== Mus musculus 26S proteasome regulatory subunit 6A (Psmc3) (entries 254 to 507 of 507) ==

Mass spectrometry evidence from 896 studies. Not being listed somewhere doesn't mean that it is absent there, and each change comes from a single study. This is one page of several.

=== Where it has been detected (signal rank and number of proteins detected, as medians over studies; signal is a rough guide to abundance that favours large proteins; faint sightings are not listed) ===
  marginal zone B cells  #930 of 4900 (1 study)
  splenic marginal zone B cells  #930 of 4900 (1 study)
  hypothalamus  #940 of 5000 (8 studies, middle half 860 to 1100)
  intestinal villus  #430 of 1000 (1 study)
  peripheral nerve  #730 of 2900 (1 study)
  embryo  #1000 of 5400 (2 studies, 360 to 1600)
  Pfa1 embryonic fibroblasts  #600 of 1900 (1 study)
  naive CD4+ T cells  #810 of 3500 (4 studies, 420 to 1300)
  suprachiasmatic nucleus  #530 of 1500 (1 study)
  colonic mucus  #540 of 1500 (1 study)
  peritoneal macrophages  #1200 of 6800 (1 study)
  colon  #810 of 3300 (12 studies, middle half 660 to 1000)
  hippocampal CA pyramidal cell layer  #870 of 3800 (1 study)
  brown adipose tissue  #880 of 3800 (12 studies, middle half 780 to 1000)
  dentate gyrus granule cell layer  #870 of 3700 (1 study)
  aortic arch  #630 of 1900 (2 studies, 230 to 1000)
  right ventricle  #990 of 4800 (4 studies, 620 to 1200)
  brainstem  #1000 of 5000 (2 studies, 670 to 1400)
  microglia  #1100 of 5600 (10 studies, middle half 940 to 1200)
  aortic root  #720 of 2400 (1 study)
  type II pneumocytes  #580 of 1600 (1 study)
  colon epithelium (Mus musculus with Citrobacter rodentium)  #1200 of 6300 (1 study)
  alveolar type 2 cells  #890 of 3700 (1 study)
  intestinal crypt (Paneth cell-enriched)  #460 of 1000 (1 study)
  hippocampal slice culture  #620 of 1800 (1 study)
  lacrimal gland  #580 of 1500 (1 study)
  saliva  #790 of 2700 (1 study)
  retina  #840 of 3000 (16 studies, middle half 670 to 980)
  1-cell embryo  #680 of 2000 (2 studies, 430 to 940)
  colon crypt stem cells  #610 of 1600 (1 study)
  tibialis anterior muscle  #680 of 2000 (3 studies, 630 to 1100)
  naive CD8+ T cells  #1100 of 4700 (2 studies, 850 to 1300)
  aorta  #930 of 3600 (5 studies, 520 to 1100)
  bone marrow stromal cells  #440 of 800 (1 study)
  blood plasma  #770 of 2400 (1 study)
  forebrain  #1100 of 4700 (2 studies, 820 to 1300)
  small intestine epithelium  #1000 of 4200 (2 studies, 920 to 1100)
  sciatic nerve  #1200 of 5500 (6 studies, 430 to 1400)
  kidney tubules  #1200 of 6100 (2 studies, 1000 to 1500)
  corpus callosum  #1200 of 5100 (2 studies, 990 to 1300)
  kidney (Mus musculus with Mouse kidney parvovirus)  #740 of 2100 (1 study)
  synovial fluid  #720 of 2000 (1 study)
  triceps brachii muscle  #730 of 2000 (1 study)
  lineage-negative bone marrow cells  #1000 of 4000 (1 study)
  glomerular endothelial cells  #1000 of 4000 (1 study)
  colon absorptive progenitor cells  #670 of 1600 (1 study)
  CT26 cells  #770 of 2100 (1 study)
  mesangial cells  #990 of 3500 (1 study)
  MII oocytes  #1200 of 5200 (3 studies, 380 to 1700)
  2-cell embryo  #720 of 1800 (2 studies, 450 to 1000)
  8-cell embryo  #1100 of 3900 (2 studies, 500 to 1600)
  cardiomyocytes  #730 of 1800 (3 studies, 640 to 750)
  intestinal epithelial cells  #1500 of 7300 (1 study)
  prostate  #970 of 3100 (2 studies, 860 to 1100)
  cerebellum  #1100 of 3600 (11 studies, middle half 940 to 1300)
  morula  #870 of 2400 (4 studies, 500 to 1500)
  Purkinje cells  #910 of 2600 (1 study)
  brain endothelial cells  #1200 of 4300 (5 studies, 870 to 1600)
  cortex  #1000 of 3400 (4 studies, 920 to 1100)
  late 1-cell embryo  #1300 of 5200 (2 studies, 1000 to 1600)
  bone marrow-derived macrophages (Mus musculus with Mycobacterium avium)  #840 of 2100 (1 study)
  splenic red pulp macrophages  #1500 of 6400 (1 study)
  left atrium  #1300 of 5300 (2 studies, 520 to 2100)
  late 2-cell embryo  #1300 of 5200 (2 studies, 960 to 1700)
  rod photoreceptors  #600 of 1100 (1 study)
  colon (Mus musculus with Citrobacter rodentium)  #1300 of 4700 (1 study)
  4-cell embryo  #1100 of 3600 (2 studies, 470 to 1800)
  nucleus accumbens  #820 of 1900 (3 studies, 340 to 820)
  intestinal smooth muscle  #590 of 960 (1 study)
  glomerulus  #1300 of 4200 (5 studies, 570 to 2100)
  right atrium  #1400 of 5500 (2 studies, 590 to 2300)
  nucleus pulposus  #1300 of 4300 (1 study)
  ileum  #790 of 1600 (3 studies, 760 to 890)
  colon enterocytes  #780 of 1500 (1 study)
  motor cortex  #920 of 2100 (1 study)
  adipose tissue  #1600 of 6500 (1 study)
  splenic CD4+ T cells  #840 of 1700 (1 study)
  kidney cortex  #830 of 1700 (1 study)
  cornea  #600 of 880 (1 study)
  oocytes and preimplantation embryos  #1000 of 2600 (1 study)
  hepatocellular carcinoma tumor  #700 of 1100 (1 study)
  urine  #940 of 2000 (1 study)
  colon secretory progenitor cells  #710 of 1100 (1 study)
  EpH4 cells  #900 of 1800 (1 study)
  cecal submucosal edema  #970 of 2100 (1 study)
  blood myeloid cells  #1700 of 6000 (1 study)
  cone photoreceptors  #740 of 1100 (1 study)
  skeletal muscle fibers  #950 of 1700 (2 studies, 800 to 1100)
  circle of Willis  #1600 of 4000 (1 study)
  cerebrospinal fluid  #1300 of 2800 (1 study)
  metaphase II oocytes  #1000 of 1600 (1 study)
  cecal contents (microbial community with Mus musculus)  #1200 of 1800 (1 study)
  kidney abscess (Mus musculus with Staphylococcus aureus)  #1300 of 2100 (1 study)
  medial prefrontal cortex  #1400 of 2400 (1 study)
  liver-recruited macrophages  #2000 of 4600 (1 study)
  superior mesenteric artery  #1400 of 2400 (1 study)
  abscess interface (Mus musculus with Staphylococcus aureus)  #1500 of 2200 (1 study)

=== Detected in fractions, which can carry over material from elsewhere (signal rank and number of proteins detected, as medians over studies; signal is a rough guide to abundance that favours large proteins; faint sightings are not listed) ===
  macrophages, ribosomes  #35 of 1400 (1 study)
  C2C12 cells, nucleus  #89 of 5800 (1 study)
  MH-S cells, extracellular vesicles  #140 of 4300 (1 study)
  small intestinal epithelial cells, cytosol  #180 of 4900 (1 study)
  embryonic stem cells, ribosome pellet  #89 of 730 (1 study)
  neocortex, 80S ribosomes  #160 of 2200 (1 study)
  liver, post-nuclear supernatant  #230 of 3800 (1 study)
  TKE2 cells, extracellular vesicles  #130 of 1200 (1 study)
  gastrocnemius muscle, soluble fraction  #250 of 4300 (1 study)
  mesothelial cells, cytosol  #270 of 4200 (1 study)
  C2C12 cells, cytoplasm  #350 of 6900 (1 study)
  embryonic stem cells, ribosome-associated proteins  #110 of 730 (1 study)
  cortical neurons, membranes  #190 of 1900 (1 study)
  RAW264.7 osteoclast-like cells, extracellular vesicles  #110 of 610 (1 study)
  bone marrow, cytoplasm  #400 of 7300 (1 study)
  triceps brachii muscle, soluble fraction  #130 of 720 (1 study)
  bone marrow neutrophils, neutrophil extracellular traps  #330 of 4600 (1 study)
  skeletal muscle, cytosol  #200 of 1500 (1 study)
  embryonic tissues, ribosomes  #120 of 570 (1 study)
  prostate dorsolateral lobe, extracellular matrix  #180 of 1200 (1 study)
  embryonic fibroblasts, cytoplasm  #240 of 2000 (1 study)
  embryonic stem cells, cytosol  #320 of 3300 (1 study)
  MC38 cells, culture medium  #240 of 1800 (1 study)
  forebrain, ribosome-enriched fraction  #120 of 400 (1 study)
  SCLC cells, extracellular vesicles  #280 of 2300 (1 study)
  primary myoblasts, cytoplasm  #380 of 3800 (1 study)
  stem cells, chromatin  #420 of 4300 (1 study)
  cerebral cortex, synaptoneurosomes  #610 of 8600 (1 study)
  small intestinal epithelial cells, membranes  #530 of 6400 (1 study)
  bone marrow neutrophils, neutrophil extracellular traps (Mus musculus with SFTS virus)  #430 of 4200 (1 study)
  liver, cytoplasm  #550 of 6600 (1 study)
  liver, extracellular vesicles  #260 of 1400 (1 study)
  hepatic stellate cells, cytosol  #390 of 3100 (1 study)
  pancreas, soluble fraction  #450 of 4000 (1 study)
  MC3T3-E1 cells, matrix vesicles  #290 of 1600 (1 study)
  astrocytes, culture medium  #430 of 3400 (1 study)
  dermal microvascular endothelial cells, extracellular vesicles  #430 of 3300 (1 study)
  T-cell blasts, exosomes  #450 of 3500 (1 study)
  iKras PDAC cells, OOPS organic phase  #400 of 2600 (1 study)
  J774 macrophages, light membranes  #440 of 3100 (1 study)
  embryonic fibroblasts, chromatin gradient fraction 2  #360 of 1900 (1 study)
  heart left ventricle, soluble fraction  #540 of 3800 (1 study)
  neocortex, polysomes  #400 of 2000 (1 study)
  GT1-7 cells, light organelle pellet  #540 of 3500 (1 study)
  brain endothelial cells, extracellular vesicles  #650 of 4900 (1 study)
  embryonic fibroblasts, membranes  #560 of 3700 (1 study)
  hippocampus, cytosol  #830 of 7800 (1 study)
  retina, membranes  #610 of 4200 (1 study)
  GT1-7 cells, mitochondria  #570 of 3400 (1 study)
  cytotoxic T cells, extracellular vesicles  #380 of 1500 (1 study)
  cerebral cortex, cytosol  #900 of 8200 (1 study)
  mesothelial cells, membranes  #780 of 6000 (1 study)
  skeletal muscle, soluble fraction  #560 of 3100 (1 study)
  skeletal muscle, insoluble fraction  #430 of 1800 (1 study)
  testis, 80S ribosomes  #390 of 1400 (1 study)
  lung, nuclear extract  #910 of 7400 (1 study)
  lung, soluble fraction  #460 of 1900 (1 study)
  retina photoreceptor segments, photoreceptor segments  #590 of 3000 (1 study)
  brain microvessels, microvascular fragments  #1000 of 9100 (1 study)
  primary hepatocytes, insoluble fraction  #520 of 2200 (1 study)
  brain endothelial cells, culture medium  #510 of 2000 (1 study)
  kidney, nuclear extract  #980 of 7200 (1 study)
  liver, nucleus  #610 of 2800 (1 study)
  liver, nuclear extract  #960 of 6500 (1 study)
  lung, insoluble fraction  #530 of 2000 (1 study)
  cancer-associated fibroblasts, culture medium  #700 of 3400 (1 study)
  liver, membranes  #710 of 3500 (1 study)
  pancreatic cancer cells, culture medium  #640 of 2800 (1 study)
  brown adipose tissue, mitochondria  #830 of 4300 (1 study)
  gonadal white adipocytes, culture medium  #1100 of 6900 (1 study)
  T-cell blasts, T-cell immunological synaptosomes  #750 of 3300 (1 study)
  E0771 LM2 cells, plasma membrane  #760 of 3300 (1 study)
  induced regulatory T cells, cell surface  #640 of 2400 (1 study)
  retina outer nuclear layer, outer nuclear layer  #750 of 3200 (1 study)
  early differentiated embryonic stem cells, chromatin  #870 of 4200 (1 study)
  embryonic stem cells, nucleus  #870 of 4200 (3 studies, 470 to 1200)
  iKras PDAC cells, RNA-bound proteins (OOPS interface)  #630 of 2200 (1 study)
  embryonic stem cells, mitotic chromosomes  #750 of 3100 (1 study)
  brain and spinal cord, myelin  #900 of 4400 (1 study)
  lung, extracellular vesicles  #820 of 3600 (1 study)
  brain, synaptoneurosomes  #960 of 4300 (1 study)
  cerebral cortex, synaptosomes  #1200 of 6400 (2 studies, 550 to 1800)
  frontal cortex, synaptosomes  #810 of 3000 (1 study)
  brain, synaptic vesicles  #830 of 3100 (1 study)
  striatum, synaptosomes  #1300 of 7800 (1 study)
  heart, membranes  #1000 of 4900 (1 study)
  cortical neuron soma, soma  #1200 of 5800 (1 study)
  spinal cord, insoluble fraction  #960 of 3800 (1 study)
  epiblast stem cells, chromatin  #980 of 4000 (1 study)
  hippocampus, synaptosomes  #1300 of 6400 (2 studies, 570 to 2000)
  pluripotent stem cells, chromatin  #1200 of 5600 (1 study)
  embryonic stem cells, chromatin  #1300 of 5700 (2 studies, 1000 to 1600)
  bone marrow, membranes  #1600 of 8500 (1 study)

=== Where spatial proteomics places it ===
  proteasome  E14TG2a cells
  cytoplasm  liver

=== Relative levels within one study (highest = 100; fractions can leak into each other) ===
  blastocyst 100, morula 25, 1-cell embryo 19, metaphase II oocytes 16, down to 8-cell embryo 13
  thymus 100, spleen 72, lung 29, kidney 3
  blastocyst 100, morula 61, 8-cell embryo 56, late 1-cell embryo 55, down to 4-cell embryo 47
  skeletal muscle 100, liver 84, heart 81, kidney 73, down to stomach 48
  paw skin 100, dorsal root ganglion 64, sciatic nerve 28, dorsal spinal cord 27
  fractions of neural stem cells: cytosol 100, whole 55, nucleus 13
  fractions of 4T1 cells: small extracellular vesicles 100, large extracellular vesicles 59, blebbisomes 47, 2800 g pellet 39, down to motile vesicles 12

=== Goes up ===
  primary B cells from mouse lymph nodes, activated in culture | LPS + IL-4 stimulation vs naive | 1.9× (n=3)
  primary B cells from mouse lymph nodes | activated vs naive | 2.2× (n=3)
  CD19+ B cells sorted from lymph nodes of adult C57BL/6 mice | LPS and IL-4 (24 h) vs naive | 1.5× (n=3)
  B cells purified from lymph nodes of adult C57BL/6 mice | anti-IgM (40 h) vs naive | 1.6× (n=3)
  B cells purified from lymph nodes of adult C57BL/6 mice | anti-IgM + anti-CD40 (40 h) vs naive | 1.6× (n=3)
  B cells purified from lymph nodes of adult C57BL/6 mice | anti-IgM + anti-CD40 + IL-4 (40 h) vs naive | 1.7× (n=3)
  blastocysts from C57BL/6J female x PWK/PhJ male mice, cultured in vitro from 8-cell embryos vs full-grown oocytes of C57BL/6J female mice | blastocyst vs full-grown oocyte | 1.9× (n=2)
  blood plasma of haptoglobin-knockout mice | 5 days after Trypanosoma brucei brucei infection vs before infection, in haptoglobin-knockout mice | 2× (n=4)
  chromatin purified by SPACE from 46C mouse embryonic stem cells | 2i + LIF medium vs serum + LIF medium | 1.8× (n=2)
  medium conditioned for 24 h by gonadal white adipose tissue adipocytes from high-fat-diet-fed mice | medium from Atg7 knockout adipocytes vs medium from wild type adipocytes, both on high-fat diet | 1.5× (n=4)
  naive CD4+ T cells purified from spleens of mice | 24 h activation with anti-CD3/CD28 vs resting, young mice | 1.8× (n=3)
  phagosomes isolated from RAW264.7 mouse macrophages | IFN-γ activation vs resting | 3.4× (n=3)
  flow-sorted splenic CD4+ T cells from Plasmodium chabaudi-infected mice at day 6 of infection | activated (CD11a-positive) vs control (CD11a-negative) CD4+ T cells, in wild-type mice | 1.6× (n=3)
  flow-sorted splenic CD4+ T cells from Plasmodium chabaudi-infected mice at day 6 of infection | activated (CD11a-positive) vs control (CD11a-negative) CD4+ T cells, in P2rx7 knockout mice | 1.7× (n=3)
  striatum of mice | R6/2 vs non-carrier, both with astrocyte-targeted ZFP | 1.9× (n=3)

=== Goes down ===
  brown adipose tissue of mice | 12 weeks high-fat diet vs chow diet, in wild type | 1.4× (n=4)
  decellularized extracellular matrix of colon from mice | DSS colitis day 80 vs healthy | 2.8× (n=5)
  liver of adult C57BL/6 mice | NRF1 knockout vs control | 2.4× (n=12)
  matrix vesicles isolated from extracellular matrix of MC3T3-E1 mouse osteoblast cultures | day 21 vs day 7 of osteogenic differentiation | 1.9× (n=3)
  mouse NIH/3T3 fibroblasts | cycloheximide vs control | 1.6× (n=4)

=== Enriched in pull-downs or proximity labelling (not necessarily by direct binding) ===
  immunoprecipitates from the cytoplasmic fraction of mouse B16 melanoma cells | anti-EZH2 pull-down vs IgG control | 2.1× (n=3)
  APEX2 proximity-labelling streptavidin pull-downs from mouse C2C12 myoblasts | Twinkle-K320E-APEX2 vs empty vector | quantified only in K320E-APEX2 (n=3)
  BiCAP GFP-trap pull-downs of FAM134B1-Venus fragment complexes from C2C12 myotubes | doxycycline-induced V2 complementation vs no doxycycline | 2× (n=4)
  affinity pull-downs from cultured mouse cells | wild-type bait pull-down vs control pull-down | 2.3× (n=3)
  affinity pull-downs from cultured mouse cells | TUBA4A pull-down vs GFP alone | 3.2× (n=8)
  immunoprecipitates from lysed sciatic dorsal root ganglia of adult mice | AMPK-alpha pull-down vs normal IgG pull-down, after sham injury | 23× (n=2)
  immunoprecipitates from lysed sciatic dorsal root ganglia of adult mice | AMPK-alpha pull-down vs normal IgG pull-down, after sciatic nerve axotomy | 9.7× (n=2)
  streptavidin pull-downs from L3-L5 dorsal root ganglia of adult mice fed biotin water | Advillin-Cre TurboID vs Cre-negative control, both given biotin water | 6.9× (n=8)
  anti-FLAG pull-downs from Eif4a2-knockout mouse embryonic stem cells | FLAG-Eif4a2 PTC pull-down vs empty FLAG vector | 15× (n=3)
  streptavidin pull-downs from plantar paw skin of adult mice fed biotin water | Advillin-Cre TurboID vs Cre-negative control, both given biotin water | 2.5× (n=9)
  pull-downs with biotinylated peptides from sciatic nerve axoplasm of mice | R4 peptide pull-down vs N4 control peptide pull-down | 8.3× (n=3)

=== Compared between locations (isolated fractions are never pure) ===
  extracellular vesicles from mouse 4T1 breast cancer cells | MoVes vs small EVs | 7.4× lower (n=3)
  extracellular vesicles from mouse 4T1 breast cancer cells | MoVes vs large EVs | 5.6× lower (n=3)
  Mus musculus | brain capillary fraction vs whole brain lysate | 2.5× lower (n=4)
  Mus musculus | GFP-positive interneurons vs GFP-negative cells, both sham | 1.9× lower (n=6)
  Mus musculus | dorsal spinal cord vs dorsal root ganglia | 2.4× lower (n=6)
  Mus musculus nuclear extract | kidney vs liver, ZT10 | 2.2× lower (n=3)
  Mus musculus | liver vs brain | 1.5× higher (n=2)
  Mus musculus | lung vs kidney | 10× higher (n=3)
  Mus musculus nuclear extract | lung vs liver, ZT10 | 1.8× lower (n=3)
  mouse neural stem cells | nucleus vs whole cell input | 4.1× lower (n=4)
  mouse neural stem cells | nucleus vs cytosol | 7.3× lower (n=4)
  Mus musculus T-cell blasts | exosomes vs parental cell lysate | 3.3× lower (n=3)
  Mus musculus T-cell blasts | TIS vs parental cell lysate | 2.6× lower (n=3)
  Mus musculus | telencephalon vs cerebellum | 1.6× higher (n=4)
  soleus muscle of mice, dissected into parts | tendon vs central muscle | 1.7× lower (n=4)
  soleus muscle of mice, dissected into parts | tendon vs muscle-tendon junction | 1.6× lower (n=4)

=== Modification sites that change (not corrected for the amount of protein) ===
  S12 phosphorylation (O88685): 3T3-L1 adipocytes differentiated in culture from fibroblasts | insulin stimulation vs no insulin, both untreated | 2.6× higher (n=4)
  S12 phosphorylation (O88685): mouse 3T3-L1 adipocytes differentiated in culture | insulin (100 nM, 10 min) vs no insulin, in control cells | 2.3× higher (n=6)
  S12 phosphorylation (O88685): mouse 3T3-L1 adipocytes differentiated in culture | insulin (100 nM, 10 min) vs no insulin, in dexamethasone-treated cells | 2.3× higher (n=4)
  S12 phosphorylation (O88685): mouse 3T3-L1 adipocytes differentiated in culture | insulin (100 nM, 10 min) vs no insulin, in MPQ-treated cells | 2.8× higher (n=4)
  S12 phosphorylation (O88685): mouse 3T3-L1 adipocytes differentiated in culture | chronic insulin vs untreated, both insulin-stimulated | 1.5× lower (n=4)
  S12 phosphorylation (O88685): mouse 3T3-L1 adipocytes differentiated in culture | antimycin A vs untreated, both insulin-stimulated | 1.8× lower (n=4)
  S40 phosphorylation (O88685): ULK1/ULK2 double knockout mouse embryonic fibroblasts | human ULK1 re-expression vs vector control, both starved in HBSS | 16× higher (n=5)